H2AC7 – Histone H2A type 1-D in Homo sapiens [P20671]

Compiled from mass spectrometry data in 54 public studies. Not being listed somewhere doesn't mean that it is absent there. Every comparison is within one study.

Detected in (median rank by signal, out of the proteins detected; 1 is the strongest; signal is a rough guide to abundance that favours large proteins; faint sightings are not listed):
* SEM cells; #1 of 8100 (1 study)
* OE33 cells; #1 of 3700 (1 study)
* QH cells; #2 of 3500 (1 study)
* ovarian tumor; #9 of 7300 (1 study)
* EBC-1 cells; #20 of 7100 (1 study)
* pancreatic cancer cells; #21 of 6300 (1 study)
* RD cells (Homo sapiens with Enterovirus A71); #26 of 2600 (1 study)
* kidney cortex; #73 of 6200 (1 study)
* interventricular septum; #75 of 5400 (1 study)
* SUIT-2 cells; #48 of 2100 (1 study)
* HPAC cells; #49 of 2000 (1 study)
* RH36 cells; #83 of 4300 (1 study)
* Hs 766T cells; #59 of 2100 (1 study)
* Capan-2 cells; #63 of 2200 (1 study)
* CFPAC-1 cells; #65 of 2100 (1 study)
* HSMM-C3 cells; #98 of 4100 (1 study)
* RD cells; #170 of 5100 (1 study)
* VL-17A cells; #220 of 6100 (1 study)
* CD8+ CAR-T cells; #270 of 6400 (1 study)
* kidney tubular epithelial cells; #440 of 9200 (1 study)
* HBLAK cells; #240 of 2400 (1 study)
* UM-UC-3 cells; #270 of 3100 (1 study)
* MCF7-TR cells; #180 of 1300 (1 study)
* prostate cancer cells; #470 of 8400 (2 studies, 3 to 940)
* articular cartilage; #130 of 630 (1 study)
* VM-Cub-1 cells; #280 of 2400 (1 study)
* wound fluid; #160 of 750 (1 study)
* breast cell lines; #290 of 2300 (1 study)
* aortic smooth muscle cells; #440 of 5300 (1 study)
* RT-112 cells; #340 of 2600 (1 study)
* LPS141 cells; #580 of 6600 (1 study)
* epidermis; #220 of 820 (2 studies, 200 to 230)
* dermis; #250 of 810 (1 study)
* SW1710 cells; #470 of 2500 (1 study)
* sural nerve; #290 of 920 (1 study)
* OKF6/TERT1 cells; #610 of 4100 (1 study)
* pancreatic neuroendocrine neoplasm; #820 of 7000 (1 study)
* SK-N-BE(2)-C cells; #840 of 4700 (1 study)
* cervix; #270 of 460 (1 study)
* cartilage; #350 of 620 (1 study)
* NCI-H2030 cells; #1300 of 6200 (1 study)
* vertebral bone marrow; #470 of 760 (1 study)
* SW480 and SW620 cells; #1100 of 3700 (1 study)
* esophagus; #1500 of 6000 (1 study)
* diffuse intrinsic pontine glioma cells; #760 of 1200 (1 study)
* tumor; #2000 of 6200 (1 study)
* kidney; #1300 of 2400 (2 studies, 290 to 2300)
* HCCLM3 cells; #2500 of 5800 (1 study)
* HT-1080 cells; #2700 of 5000 (1 study)
* MelJuSo cells; #3300 of 6700 (1 study)
* Hs 578T cells; #3100 of 5800 (1 study)
* right atrium; #3400 of 5200 (1 study)
* ARPE-19 cells; #5700 of 8300 (1 study)

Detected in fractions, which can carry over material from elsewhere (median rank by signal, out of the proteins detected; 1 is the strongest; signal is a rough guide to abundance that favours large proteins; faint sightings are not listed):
* K562 cells, extracellular vesicles; #3 of 1200 (1 study)
* liver, RIPA-soluble fraction; #31 of 2200 (1 study)
* Jurkat cells, extracellular vesicles; #47 of 1600 (1 study)
* liver, RIPA-insoluble fraction; #58 of 1600 (1 study)
* HCT116 cells, membranes; #120 of 2400 (1 study)
* LN-308 cells, culture medium; #220 of 1100 (1 study)

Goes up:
* human HaCaT keratinocyte cell pellets; IL-1β vs vehicle control: 2.9× (n=5)
* immortalized human KM155C25 skeletal muscle satellite cells; differentiation day 2 (48 h) vs proliferating myoblasts (day -1): 2.1× (n=3)

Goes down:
* primary B cells isolated from human peripheral blood and cultured; EBV infection (4 days) vs uninfected: 2.5× (n=3)
* primary B cells isolated from human peripheral blood and cultured; EBV infection (7 days) vs uninfected: 2.1× (n=3)
* primary B cells isolated from human peripheral blood and cultured; EBV infection (14 days) vs uninfected: 2× (n=3)
* day-12 induced neurons derived from human H9 embryonic stem cells; ATG12 knockout vs wild type: 1.3× (n=3)

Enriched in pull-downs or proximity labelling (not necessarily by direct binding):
* anti-IgG, anti-CXXC1 and anti-SETD1 immunoprecipitations from human multiple myeloma cells; CXXC1 pull-down vs IgG control: 3.1× (n=4)
* anti-tag immunoprecipitates from human neural stem cells; histone H3.3 wild-type pull-down vs control pull-down: quantified only in H3.3 WT (n=3)
* anti-tag immunoprecipitates from human neural stem cells; histone H3.3 G34R pull-down vs control pull-down: quantified only in H3.3 G34R (n=2)